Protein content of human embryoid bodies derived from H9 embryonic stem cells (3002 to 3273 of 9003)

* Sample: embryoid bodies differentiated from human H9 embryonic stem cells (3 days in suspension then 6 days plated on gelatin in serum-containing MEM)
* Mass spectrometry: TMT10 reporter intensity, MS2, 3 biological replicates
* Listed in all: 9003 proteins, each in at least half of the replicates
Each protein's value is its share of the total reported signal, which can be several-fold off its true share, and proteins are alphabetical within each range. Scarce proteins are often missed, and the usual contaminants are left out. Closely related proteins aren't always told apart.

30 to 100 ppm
AAAS [Q9NRG9]; ABCB6 [Q9NP58]; ABCD1 [P33897]; ABHD12 [Q8N2K0]; ABRAXAS2 [Q15018]; ACADSB [P45954]; ACOX1 [Q15067]; ADAM17 [P78536]; ADGRL2 [O95490]; ADO [Q96SZ5]; ADRM1 [Q16186]; AEBP1 [Q8IUX7]; AFF4 [Q9UHB7]; AKAP1 [Q92667]; AKAP8 [O43823]; AKT1 [P31749]; ALDH5A1 [P51649]; ANAPC2 [Q9UJX6]; APAF1 [O14727]; ARFGEF2 [Q9Y6D5].
ARHGAP21 [Q5T5U3]; ARHGEF11 [O15085]; ATAD2B [Q9ULI0]; ATP5IF1 [Q9UII2]; AUTS2 [Q8WXX7]; BAZ2A [Q9UIF9]; BAZ2B [Q9UIF8]; BCKDHB [P21953]; BCL2L13 [Q9BXK5]; BPNT2 [Q9NX62]; BRD1 [O95696]; BUD31 [P41223]; BYSL [Q13895]; C1GALT1C1 [Q96EU7]; CAAP1 [Q9H8G2]; CABIN1 [Q9Y6J0]; CACNA2D1 [P54289]; CAPN7 [Q9Y6W3]; CC2D1B [Q5T0F9]; CCDC12 [Q8WUD4].
CCDC22 [O60826]; CCDC93 [Q567U6]; CCNB2 [O95067]; CD2BP2 [O95400]; CDH1 [P12830]; CDK2 [P24941]; CGGBP1 [Q9UFW8]; CHID1 [Q9BWS9]; CHMP4A [E9PQ80]; CHUK [O15111]; CKMT1A [P12532]; CLCC1 [Q96S66]; CNPY2 [F8VXJ7]; COG3 [Q96JB2]; COG7 [P83436]; COL14A1 [Q05707]; COL26A1 [Q96A83]; COPE [O14579]; COPS6 [Q7L5N1]; COX7A2L [O14548].
CPNE1 [Q99829]; CPOX [P36551]; CTCF [P49711]; CYB5B [O43169]; CYP2S1 [Q96SQ9]; DACH1 [Q9UI36]; DAG1 [Q14118]; DAP3 [P51398]; DCAF13 [Q9NV06]; DDX28 [Q9NUL7]; DDX47 [Q9H0S4]; DDX55 [Q8NHQ9]; DHRS7 [Q9Y394]; DHX40 [Q8IX18]; DNAAF10 [Q96MX6]; DNAAF2 [Q9NVR5]; DNAJA3 [Q96EY1]; DNAJC1 [Q96KC8]; DNASE2 [O00115]; DPP4 [P27487].
DTNA [Q9Y4J8]; DYNLRB1 [Q9NP97]; ECE1 [P42892]; EEFSEC [P57772]; EMG1 [Q92979]; ENOPH1 [Q9UHY7]; ERMP1 [Q7Z2K6]; EXOSC1 [Q9Y3B2]; EXTL3 [O43909]; FAM91A1 [Q658Y4]; FAR1 [Q8WVX9]; FASTKD2 [Q9NYY8]; FGD4 [Q96M96]; FHIP2A [Q5W0V3]; FYCO1 [Q9BQS8]; GAA [P10253]; GCDH [Q92947]; GINS1 [Q14691]; GMDS [O60547]; GMPPB [Q9Y5P6].
GNA13 [Q14344]; GNE [Q9Y223]; GPT2 [Q8TD30]; GSTM3 [P21266]; H6PD [O95479]; HDHD5 [Q9BXW7]; HERC1 [Q15751]; HMGCL [P35914]; HMGCR [P04035]; HOOK1 [Q9UJC3]; HTRA1 [Q92743]; IDH3A [P50213]; IMP4 [Q96G21]; INTS11 [Q5TA45]; INTS4 [Q96HW7]; ITGA3 [P26006]; JAM3 [Q9BX67]; KDM4B [O94953]; KNL1 [Q8NG31]; LEO1 [Q8WVC0].
LGALS3 [P17931]; LIMK2 [P53671]; LIN7C [Q9NUP9]; LRRC8A [Q8IWT6]; LSM6 [P62312]; LSR [Q86X29]; LYN [P07948]; MAK16 [Q9BXY0]; MBOAT7 [Q96N66]; MED14 [O60244]; MEPCE [Q7L2J0]; MEX3A [A1L020]; MIS18BP1 [Q6P0N0]; MOSPD2 [Q8NHP6]; MRPL16 [Q9NX20]; MRPL17 [Q9NRX2]; MRPL24 [Q96A35]; MRPL46 [Q9H2W6]; MRPS6 [P82932]; MTHFD2 [P13995].
MTMR1 [Q13613]; MTPAP [Q9NVV4]; MVD [P53602]; MXRA5 [Q9NR99]; MYO5C [Q9NQX4]; N4BP3 [O15049]; NAA16 [Q6N069]; NACA [Q13765]; NCBP2 [P52298]; NCK2 [O43639]; NDUFA4 [O00483]; NDUFA8 [P51970]; NDUFAB1 [O14561]; NDUFAF4 [Q9P032]; NELFCD [Q8IXH7]; NFYC [Q13952]; NIT1 [Q86X76]; NOL8 [Q76FK4]; NOP16 [Q9Y3C1]; NOSIP [A0A075B6F9].
NPTN [Q9Y639]; NSD3 [Q9BZ95]; NUP58 [Q9BVL2]; NYNRIN [Q9P2P1]; OBI1 [Q5W0B1]; ODR4 [Q5SWX8]; OGFR [Q9NZT2]; OSBPL11 [Q9BXB4]; PAK1IP1 [Q9NWT1]; PAX6 [P26367]; PBX1 [P40424]; PCDH1 [Q08174]; PDCD6 [O75340]; PHACTR4 [Q8IZ21]; PIBF1 [Q8WXW3]; PIGT [Q969N2]; PIN1 [Q13526]; PIP4K2B [P78356]; PIP4K2C [Q8TBX8]; PITPNM1 [O00562].
PLCD1 [P51178]; POLB [P06746]; POLR2E [P19388]; POLR3C [Q9BUI4]; PPP1R8 [Q12972]; PPP2R1B [P30154]; PRKCA [P17252]; PRKCI [P41743]; PRKG1 [Q13976]; PRR36 [Q9H6K5]; PRRC1 [Q96M27]; PYCR2 [Q96C36]; QNG1 [Q5T6V5]; RAB1B [Q9H0U4]; RABEP2 [Q9H5N1]; RABL6 [Q3YEC7]; RALGAPA1 [Q6GYQ0]; RAP2C [Q9Y3L5]; RBPMS [Q93062]; RCC1L [Q96I51].
RECQL5 [O94762]; REEP5 [Q00765]; RHEB [Q15382]; RIDA [P52758]; RIMOC1 [A6NDU8]; RMDN1 [Q96DB5]; RNASEH2B [Q5TBB1]; RNF114 [Q9Y508]; RPA3 [P35244]; RPL36AL [Q969Q0]; RPRD1A [Q96P16]; RRAS [P10301]; RRP1 [P56182]; RSBN1 [Q5VWQ0]; RTCA [O00442]; RTKN [Q9BST9]; RWDD1 [Q9H446]; SAP30BP [Q9UHR5]; SCAMP3 [O14828]; SEC61B [P60468].
SERPINB2 [P05120]; SERPINB8 [P50452]; SERPINE1 [P05121]; SF3B6 [Q9Y3B4]; SFN [P31947]; SH3BP1 [Q9Y3L3]; SH3GLB1 [Q9Y371]; SIPA1L3 [O60292]; SLIRP [Q9GZT3]; SMAD2 [Q15796]; SNRNP27 [Q8WVK2]; SNRPC [P09234]; SNRPD1 [P62314]; SNRPG/SNRPGP15 [P62308]; SNTB1 [Q13884]; SPAG7 [O75391]; SPC25 [Q9HBM1]; SPCS3 [P61009]; SPG7 [Q9UQ90]; SRP19 [P09132].
STON2 [Q8WXE9]; SUGP1 [Q8IWZ8]; SUN2 [Q9UH99]; SYT1 [P21579]; TAF15 [Q92804]; TBC1D9B [Q66K14]; TBK1 [Q9UHD2]; TCAF1 [Q9Y4C2]; TIGAR [Q9NQ88]; TIMM13 [Q9Y5L4]; TMED7 [Q9Y3B3]; TOX4 [O94842]; TPP1 [O14773]; TTC38 [Q5R3I4]; TTN [Q8WZ42]; TXNL4A [P83876]; UBA5 [Q9GZZ9]; UBE2Q1 [Q7Z7E8]; UBE2S [Q16763]; UBE3C [Q15386].
UBR7 [Q8N806]; UFSP2 [Q9NUQ7]; UHRF2 [Q96PU4]; USP28 [Q96RU2]; VPS50 [Q96JG6]; VPS8 [Q8N3P4]; VWA5A [O00534]; WASL [O00401]; WDR35 [Q9P2L0]; ZNF516 [Q92618]; ZNF687 [Q8N1G0]; ZWILCH [Q9H900].